== BT_2018 – Phosphoesterase (EC 3.1.4.-), Bacteroides thetaiotaomicron ==

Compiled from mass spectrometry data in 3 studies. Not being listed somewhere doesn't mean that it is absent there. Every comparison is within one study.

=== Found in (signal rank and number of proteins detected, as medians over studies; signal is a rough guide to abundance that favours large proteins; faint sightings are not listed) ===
- cultured cells (Bacteroides thetaiotaomicron with Agathobacter rectalis) — no. 950 of 2000 (1 study)
- cultured cells — no. 1200 of 2100 (2 studies, 990 to 1400)

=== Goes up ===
- egg-white protein vs glucose as sole carbon source, in Bacteroides thetaiotaomicron VPI-5482 cultures in minimal medium: quantified only in Egg white (n=3)
- mucin vs glucose as sole carbon source, in Bacteroides thetaiotaomicron VPI-5482 cultures in minimal medium: quantified only in Mucin (n=3)
- soy protein vs glucose as sole carbon source, in Bacteroides thetaiotaomicron VPI-5482 cultures in minimal medium: quantified only in Soy protein (n=3)